CSNK2A1 Casein kinase II subunit alpha in Gallus gallus

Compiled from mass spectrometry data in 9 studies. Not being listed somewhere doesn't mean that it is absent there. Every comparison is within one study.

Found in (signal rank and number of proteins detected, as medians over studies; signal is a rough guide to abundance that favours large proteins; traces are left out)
• DT40 cells  #320 of 5100 (2 studies, 260 to 380)
• DF-1 cells  #330 of 2800 (1 study)
• DF-1 cells (Gallus gallus with Infectious bursal disease virus)  #340 of 2900 (1 study)
• brain  #780 of 6300 (1 study)
• skeletal muscle  #380 of 1000 (1 study)
• bursa of Fabricius (Gallus gallus with Reticuloendotheliosis virus)  #1400 of 5600 (1 study)
• midbrain  #1500 of 5800 (1 study)
• liver  #1200 of 3300 (2 studies, 390 to 2000)
• egg tooth  #970 of 1400 (1 study)

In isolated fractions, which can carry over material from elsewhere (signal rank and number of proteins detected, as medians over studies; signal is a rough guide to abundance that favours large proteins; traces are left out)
• DT40 cells, chromatin  #510 of 4200 (1 study)